**Gallus gallus METTL7A (Methyltransf_11 domain-containing protein)**

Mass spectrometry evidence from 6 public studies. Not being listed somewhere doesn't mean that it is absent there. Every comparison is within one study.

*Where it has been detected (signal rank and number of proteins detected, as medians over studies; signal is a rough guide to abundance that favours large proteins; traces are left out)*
• liver | no. 1000 of 5300 (1 study)
• embryonic fibroblasts | no. 1200 of 2300 (1 study)
• brain | no. 3400 of 6300 (1 study)
• chondrogenic micromass culture | no. 3600 of 5900 (1 study)

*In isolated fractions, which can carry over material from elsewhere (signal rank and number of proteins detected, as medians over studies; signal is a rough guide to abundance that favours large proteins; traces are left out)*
• pectoralis major muscle, sarcoplasmic reticulum | no. 450 of 1700 (1 study)

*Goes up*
• chondrogenic micromass cultures from chicken embryonic limb bud chondroprogenitor cells | day 15 vs day 1 of chondrogenic culture | 5.9× (n=3)
• chondrogenic micromass cultures from chicken embryonic limb bud chondroprogenitor cells | day 6 vs day 1 of chondrogenic culture | 1.5× (n=3)

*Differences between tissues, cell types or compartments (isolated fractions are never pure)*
• Gallus gallus embryo cells | migrasomes (collagen) vs cell body | 3.2× higher (n=3)